Protein content of parental human HFE145 gastric epithelial cells (1 to 265 of 2386)

HFE145 is an immortalized, non-cancerous human gastric epithelial cell line. Whole cultured cells were profiled by label-free proteomics. They served as the parental control in a study of the scaffold protein IQGAP1.

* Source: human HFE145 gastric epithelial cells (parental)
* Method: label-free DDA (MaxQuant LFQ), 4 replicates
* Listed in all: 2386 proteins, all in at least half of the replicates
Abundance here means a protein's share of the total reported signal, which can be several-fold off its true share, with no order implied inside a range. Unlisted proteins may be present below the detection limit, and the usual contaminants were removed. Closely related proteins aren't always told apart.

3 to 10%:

| gene | protein id | protein |
| --- | --- | --- |
| AHNAK | Q09666 | Neuroblast differentiation-associated protein AHNAK |
| ANXA2/ANXA2P2 | P07355 | Annexin A2 |
| MYH9 | P35579 | Myosin-9 |

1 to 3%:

| gene | protein id | protein |
| --- | --- | --- |
| ACTG1 | P63261 | Actin, cytoplasmic 2 |
| EEF1A1/EEF1A1P5 | P68104 | Elongation factor 1-alpha 1 |
| ENO1 | P06733 | Alpha-enolase |
| FLNA | P21333 | Filamin-A |
| PKM | P14618 | Pyruvate kinase PKM |
| TUBA1B | P68363 | Tubulin alpha-1B chain |
| VIM | P08670 | Vimentin |

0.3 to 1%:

| gene name | protein id | protein |
| --- | --- | --- |
| ALDOA | P04075 | Fructose-bisphosphate aldolase A |
| ATP1A1 | P05023 | Sodium/potassium-transporting ATPase subunit alpha-1 |
| ATP5F1A | P25705 | ATP synthase F(1) complex subunit alpha, mitochondrial |
| ATP5F1B | P06576 | ATP synthase F(1) complex subunit beta, mitochondrial |
| CFL1 | P23528 | Cofilin-1 |
| CKAP4 | Q07065 | Cytoskeleton-associated protein 4 |
| CLTC | Q00610 | Clathrin heavy chain 1 |
| DPYSL3 | Q14195 | Dihydropyrimidinase-related protein 3 |
| DYNC1H1 | Q14204 | Cytoplasmic dynein 1 heavy chain 1 |
| EEF1D | P29692 | Elongation factor 1-delta |
| EEF1G | P26641 | Elongation factor 1-gamma |
| EEF2 | P13639 | Elongation factor 2 |
| EIF4A1 | P60842 | Eukaryotic initiation factor 4A-I |
| FLNB | O75369 | Filamin-B |
| GAPDH | P04406 | Glyceraldehyde-3-phosphate dehydrogenase |
| GNAI2 | P04899 | Guanine nucleotide-binding protein G(i) subunit alpha-2 |
| H4C1 | P62805 | Histone H4 |
| HSP90AB1 | P08238 | Heat shock protein HSP 90-beta |
| HSPA5 | P11021 | Endoplasmic reticulum chaperone BiP |
| HSPA8 | P11142 | Heat shock cognate 71 kDa protein |
| IQGAP1 | P46940 | Ras GTPase-activating-like protein IQGAP1 |
| LDHA | P00338 | L-lactate dehydrogenase A chain |
| MAP1B | P46821 | Microtubule-associated protein 1B |
| MSN | P26038 | Moesin |
| MYH10 | P35580 | Myosin-10 |
| MYL6 | P60660 | Myosin light polypeptide 6 |
| PDIA3 | P30101 | Protein disulfide-isomerase A3 |
| PLEC | Q15149 | Plectin |
| PPIA | P62937 | Peptidyl-prolyl cis-trans isomerase A |
| PPIB | P23284 | Peptidyl-prolyl cis-trans isomerase B |
| PRDX1 | Q06830 | Peroxiredoxin-1 |
| RACK1 | P63244 | Small ribosomal subunit protein RACK1 |
| RPN1 | P04843 | Dolichyl-diphosphooligosaccharide--protein glycosyltransferase subunit 1 |
| RPN2 | P04844 | Dolichyl-diphosphooligosaccharide--protein glycosyltransferase subunit 2 |
| SERPINH1 | P50454 | Serpin H1 |
| SLC25A6 | P12236 | ADP/ATP translocase 3 |
| TFRC | P02786 | Transferrin receptor protein 1 |
| TLN1 | Q9Y490 | Talin-1 |
| TUBB | P07437 | Tubulin beta chain |
| TUBB4B | P68371 | Tubulin beta-4B chain |

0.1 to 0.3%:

| gene | protein id | protein name |
| --- | --- | --- |
| ACTN4 | O43707 | Alpha-actinin-4 |
| ANPEP | P15144 | Aminopeptidase N |
| ANXA1 | P04083 | Annexin A1 |
| ANXA5 | P08758 | Annexin A5 |
| ARF4 | P18085 | ADP-ribosylation factor 4 |
| ATP2A2 | P16615 | Sarcoplasmic/endoplasmic reticulum calcium ATPase 2 |
| ATP2B1 | P20020 | Plasma membrane calcium-transporting ATPase 1 |
| BCAP31 | P51572 | B-cell receptor-associated protein 31 |
| CALD1 | Q05682 | Caldesmon |
| CALR | P27797 | Calreticulin |
| CANX | P27824 | Calnexin |
| CAP1 | Q01518 | Adenylyl cyclase-associated protein 1 |
| CCT2 | P78371 | T-complex protein 1 subunit beta |
| CCT3 | P49368 | T-complex protein 1 subunit gamma |
| CCT4 | P50991 | T-complex protein 1 subunit delta |
| CCT6A | P40227 | T-complex protein 1 subunit zeta |
| CCT7 | Q99832 | T-complex protein 1 subunit eta |
| CCT8 | P50990 | T-complex protein 1 subunit theta |
| CKAP5 | Q14008 | Cytoskeleton-associated protein 5 |
| COL1A1 | P02452 | Collagen alpha-1(I) chain |
| COL6A3 | P12111 | Collagen alpha-3(VI) chain |
| CORO1C | Q9ULV4 | Coronin-1C |
| CSE1L | P55060 | Exportin-2 |
| CTNNA1 | P35221 | Catenin alpha-1 |
| CTNNB1 | P35222 | Catenin beta-1 |
| CTNND1 | O60716 | Catenin delta-1 |
| CYB5R3 | P00387 | NADH-cytochrome b5 reductase 3 |
| DDOST | P39656 | Dolichyl-diphosphooligosaccharide--protein glycosyltransferase 48 kDa subunit |
| EHD1 | Q9H4M9 | EH domain-containing protein 1 |
| EIF4G1 | Q04637 | Eukaryotic translation initiation factor 4 gamma 1 |
| EIF5A/EIF5AL1 | P63241 | Eukaryotic translation initiation factor 5A-1 |
| ESYT1 | Q9BSJ8 | Extended synaptotagmin-1 |
| EZR | P15311 | Ezrin |
| FASN | P49327 | Fatty acid synthase |
| FLNC | Q14315 | Filamin-C |
| GANAB | Q14697 | Neutral alpha-glucosidase AB |
| GCN1 | Q92616 | Stalled ribosome sensor GCN1 |
| GNA11 | P29992 | Guanine nucleotide-binding protein subunit alpha-11 |
| GNAS | P63092 | Guanine nucleotide-binding protein G(s) subunit alpha isoforms short |
| GNB1 | P62873 | Guanine nucleotide-binding protein G(I)/G(S)/G(T) subunit beta-1 |
| GNB2 | P62879 | Guanine nucleotide-binding protein G(I)/G(S)/G(T) subunit beta-2 |
| GOT2 | P00505 | Aspartate aminotransferase, mitochondrial |
| GPI | P06744 | Glucose-6-phosphate isomerase |
| H2AC6/H2AC25/H2AC4 | Q93077 | Histone H2A type 1-C |
| H2BC21/H2BC3/H2BC17/… | Q16778 | Histone H2B type 2-E |
| HLA-A | P04439 | HLA class I histocompatibility antigen, A alpha chain |
| HMGB1 | P09429 | High mobility group protein B1 |
| HNRNPK | P61978 | Heterogeneous nuclear ribonucleoprotein K |
| HSP90AA1 | P07900 | Heat shock protein HSP 90-alpha |
| HSP90B1 | P14625 | Endoplasmin |
| HSPD1 | P10809 | 60 kDa heat shock protein, mitochondrial |
| IMMT | Q16891 | MICOS complex subunit MIC60 |
| ITGB1 | P05556 | Integrin beta-1 |
| KTN1 | Q86UP2 | Kinectin |
| LGALS1 | P09382 | Galectin-1 |
| LRRC59 | Q96AG4 | Leucine-rich repeat-containing protein 59 |
| MAP4 | P27816 | Microtubule-associated protein 4 |
| MDH2 | P40926 | Malate dehydrogenase, mitochondrial |
| MYO1B | O43795 | Unconventional myosin-Ib |
| MYO1C | O00159 | Unconventional myosin-Ic |
| MYOF | Q9NZM1 | Myoferlin |
| NME2/NME1 | P22392 | Nucleoside diphosphate kinase B |
| P4HB | P07237 | Protein disulfide-isomerase |
| PA2G4 | Q9UQ80 | Proliferation-associated protein 2G4 |
| PABPC1 | P11940 | Polyadenylate-binding protein 1 |
| PCBP2 | Q15366 | Poly(rC)-binding protein 2 |
| PDCD6IP | Q8WUM4 | Programmed cell death 6-interacting protein |
| PDIA4 | P13667 | Protein disulfide-isomerase A4 |
| PDIA6 | Q15084 | Protein disulfide-isomerase A6 |
| PFN1 | P07737 | Profilin-1 |
| PGK1 | P00558 | Phosphoglycerate kinase 1 |
| PHB1 | P35232 | Prohibitin 1 |
| PHB2 | Q99623 | Prohibitin-2 |
| PPP1CA | P62136 | Serine/threonine-protein phosphatase PP1-alpha catalytic subunit |
| PUF60 | Q9UHX1 | Poly(U)-binding-splicing factor PUF60 |
| RAB5C | P51148 | Ras-related protein Rab-5C |
| RAB7A | P51149 | Ras-related protein Rab-7a |
| RAC1 | P63000 | Ras-related C3 botulinum toxin substrate 1 |
| RALA | P11233 | Ras-related protein Ral-A |
| RAP1B/RAP1BL | P61224 | Ras-related protein Rap-1b |
| RPL10A | P62906 | Large ribosomal subunit protein uL1 |
| RPL12 | P30050 | Large ribosomal subunit protein uL11 |
| RPL13 | P26373 | Large ribosomal subunit protein eL13 |
| RPL14 | P50914 | Large ribosomal subunit protein eL14 |
| RPL17 | P18621 | Large ribosomal subunit protein uL22 |
| RPL18 | Q07020 | Large ribosomal subunit protein eL18 |
| RPL23 | P62829 | Large ribosomal subunit protein uL14 |
| RPL27 | P61353 | Large ribosomal subunit protein eL27 |
| RPL3 | P39023 | Large ribosomal subunit protein uL3 |
| RPL4 | P36578 | Large ribosomal subunit protein uL4 |
| RPL5 | P46777 | Large ribosomal subunit protein uL18 |
| RPL6 | Q02878 | Large ribosomal subunit protein eL6 |
| RPL7 | P18124 | Large ribosomal subunit protein uL30 |
| RPL7A | P62424 | Large ribosomal subunit protein eL8 |
| RPLP0 | P05388 | Large ribosomal subunit protein uL10 |
| RPLP2 | P05387 | Large ribosomal subunit protein P2 |
| RPS12 | P25398 | Small ribosomal subunit protein eS12 |
| RPS13 | P62277 | Small ribosomal subunit protein uS15 |
| RPS14 | P62263 | Small ribosomal subunit protein uS11 |
| RPS2 | P15880 | Small ribosomal subunit protein uS5 |
| RPS27A/UBC | P62979 | Ubiquitin-ribosomal protein eS31 fusion protein |
| RPS3 | P23396 | Small ribosomal subunit protein uS3 |
| RPS3A | P61247 | Small ribosomal subunit protein eS1 |
| RPS4X | P62701 | Small ribosomal subunit protein eS4, X isoform |
| RPS9 | P46781 | Small ribosomal subunit protein uS4 |
| RPSA | P08865 | Small ribosomal subunit protein uS2 |
| RRBP1 | Q9P2E9 | Ribosome-binding protein 1 |
| S100A10 | P60903 | Protein S100-A10 |
| SEPTIN11 | Q9NVA2 | Septin-11 |
| SEPTIN2 | Q15019 | Septin-2 |
| SEPTIN7 | Q16181 | Septin-7 |
| SEPTIN9 | Q9UHD8 | Septin-9 |
| SERBP1 | Q8NC51 | SERPINE1 mRNA-binding protein 1 |
| SLC25A3 | Q00325 | Solute carrier family 25 member 3 |
| SLC25A5 | P05141 | ADP/ATP translocase 2 |
| SLC2A1 | P11166 | Solute carrier family 2, facilitated glucose transporter member 1 |
| SND1 | Q7KZF4 | Staphylococcal nuclease domain-containing protein 1 |
| SPTAN1 | Q13813 | Spectrin alpha chain, non-erythrocytic 1 |
| SPTBN1 | Q01082 | Spectrin beta chain, non-erythrocytic 1 |
| TAGLN2 | P37802 | Transgelin-2 |
| TCP1 | P17987 | T-complex protein 1 subunit alpha |
| TKT | P29401 | Transketolase |
| TUFM | P49411 | Elongation factor Tu, mitochondrial |
| VDAC1 | P21796 | Non-selective voltage-gated ion channel VDAC1 |
| VDAC2 | P45880 | Non-selective voltage-gated ion channel VDAC2 |
| YBX1 | P67809 | Y-box-binding protein 1 |
| YWHAZ | P63104 | 14-3-3 protein zeta/delta |

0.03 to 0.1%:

| gene | accession | description |
| --- | --- | --- |
| ACSL3 | O95573 | Fatty acid CoA ligase Acsl3 |
| ACSL4 | O60488 | Long-chain-fatty-acid--CoA ligase 4 |
| ACTN1 | P12814 | Alpha-actinin-1 |
| ANXA6 | P08133 | Annexin A6 |
| AP2B1 | P63010 | AP-2 complex subunit beta |
| APMAP | Q9HDC9 | Adipocyte plasma membrane-associated protein |
| ASPH | Q12797 | Aspartyl/asparaginyl beta-hydroxylase |
| ATP1B3 | P54709 | Sodium/potassium-transporting ATPase subunit beta-3 |
| ATP5PO | P48047 | ATP synthase peripheral stalk subunit OSCP, mitochondrial |
| CAND1 | Q86VP6 | Cullin-associated NEDD8-dissociated protein 1 |
| CCDC47 | Q96A33 | PAT complex subunit CCDC47 |
| CCT5 | P48643 | T-complex protein 1 subunit epsilon |
| CD44 | P16070 | CD44 antigen |
| CNN2 | Q99439 | Calponin-2 |
| CNOT1 | A5YKK6 | CCR4-NOT transcription complex subunit 1 |
| CNP | P09543 | 2',3'-cyclic-nucleotide 3'-phosphodiesterase |
| COPA | P53621 | Coatomer subunit alpha |
| CSPG4 | Q6UVK1 | Chondroitin sulfate proteoglycan 4 |
| DDX3X | O00571 | ATP-dependent RNA helicase DDX3X |
| DNM2 | P50570 | Dynamin-2 |
| EHD2 | Q9NZN4 | EH domain-containing protein 2 |
| EIF2S3/EIF2S3B | P41091 | Eukaryotic translation initiation factor 2 subunit 3 |
| FEN1 | P39748 | Flap endonuclease 1 |
| FLOT1 | O75955 | Flotillin-1 |
| FN1 | P02751 | Fibronectin |
| H2BC14/H2BC15/H2BC9/… | Q99879 | Histone H2B type 1-M |
| HADHA | P40939 | Trifunctional enzyme subunit alpha, mitochondrial |
| HLA-B | P01889 | HLA class I histocompatibility antigen, B alpha chain |
| HSD17B4 | P51659 | Peroxisomal multifunctional enzyme type 2 |
| HSPA1B/HSPA1A | P0DMV9 | Heat shock 70 kDa protein 1B |
| HSPA9 | P38646 | Stress-70 protein, mitochondrial |
| HSPB1 | P04792 | Heat shock protein beta-1 |
| HSPE1 | P61604 | 10 kDa heat shock protein, mitochondrial |
| IPO5 | O00410 | Importin-5 |
| ITGA3 | P26006 | Integrin alpha-3 |
| KIF5B | P33176 | Kinesin-1 heavy chain |
| KPNB1 | Q14974 | Importin subunit beta-1 |
| LDHB | P07195 | L-lactate dehydrogenase B chain |
| LMAN1 | P49257 | Protein ERGIC-53 |
| LMNA | P02545 | Prelamin-A/C |
| MAPRE1 | Q15691 | Microtubule-associated protein RP/EB family member 1 |
| MTHFD1 | P11586 | C-1-tetrahydrofolate synthase, cytoplasmic |
| MYH14 | Q7Z406 | Myosin-14 |
| MYL12A/MYL12B | P19105 | Myosin regulatory light chain 12A |
| NPM1 | P06748 | Nucleophosmin |
| NT5E | P21589 | 5'-nucleotidase |
| PCBP1 | Q15365 | Poly(rC)-binding protein 1 |
| PHGDH | O43175 | D-3-phosphoglycerate dehydrogenase |
| PRKDC | P78527 | DNA-dependent protein kinase catalytic subunit |
| RAB10 | P61026 | Ras-related protein Rab-10 |
| RAB14 | P61106 | Ras-related protein Rab-14 |
| RAB6A | P20340 | Ras-related protein Rab-6A |
| RAN | P62826 | GTP-binding nuclear protein Ran |
| RHOA | P61586 | Transforming protein RhoA |
| RPL11 | P62913 | Large ribosomal subunit protein uL5 |
| RPL13A | P40429 | Large ribosomal subunit protein uL13 |
| RPL21 | P46778 | Large ribosomal subunit protein eL21 |
| RPL23A | P62750 | Large ribosomal subunit protein uL23 |
| RPL27A | P46776 | Large ribosomal subunit protein uL15 |
| RPL30 | P62888 | Large ribosomal subunit protein eL30 |
| RPL35 | P42766 | Large ribosomal subunit protein uL29 |
| RPL38 | P63173 | Large ribosomal subunit protein eL38 |
| RPL8 | P62917 | Large ribosomal subunit protein uL2 |
| RPL9 | P32969 | Large ribosomal subunit protein uL6 |
| RPS10/RPS10P5 | P46783 | Small ribosomal subunit protein eS10 |
| RPS11 | P62280 | Small ribosomal subunit protein uS17 |
| RPS15A | P62244 | Small ribosomal subunit protein uS8 |
| RPS16 | P62249 | Small ribosomal subunit protein uS9 |
| RPS20 | P60866 | Small ribosomal subunit protein uS10 |
| RPS28 | P62857 | Small ribosomal subunit protein eS28 |
| RPS5 | P46782 | Small ribosomal subunit protein uS7 |
| RPS6 | P62753 | Small ribosomal subunit protein eS6 |
| RPS7 | P62081 | Small ribosomal subunit protein eS7 |
| RPS8 | P62241 | Small ribosomal subunit protein eS8 |
| RTN4 | Q9NQC3 | Reticulon-4 |
| SLC16A3 | O15427 | Monocarboxylate transporter 4 |
| SLC3A2 | P08195 | Amino acid transporter heavy chain SLC3A2 |
| SRPRB | Q9Y5M8 | Signal recognition particle receptor subunit beta |
| STIP1 | P31948 | Stress-induced-phosphoprotein 1 |
| TMED10 | P49755 | Transmembrane emp24 domain-containing protein 10 |
| TMEM43 | Q9BTV4 | Transmembrane protein 43 |
| TMSB4X | P62328 | Thymosin beta-4 |
| TUBB6 | Q9BUF5 | Tubulin beta-6 chain |
| TUBB8 | Q3ZCM7 | Tubulin beta-8 chain |
| VAPA | Q9P0L0 | Vesicle-associated membrane protein-associated protein A |
| VDAC3 | Q9Y277 | Non-selective voltage-gated ion channel VDAC3 |
| WDR1 | O75083 | WD repeat-containing protein 1 |
| YWHAE | P62258 | 14-3-3 protein epsilon |

AHNAK, annexin A2 and non-muscle myosin-9 lead the list, and vimentin and filamin A are also highly ranked. Keratins are not among the most abundant proteins, which suggests this immortalized line has a more mesenchymal cytoskeleton than typical gastric carcinoma lines. IQGAP1 itself is readily detected.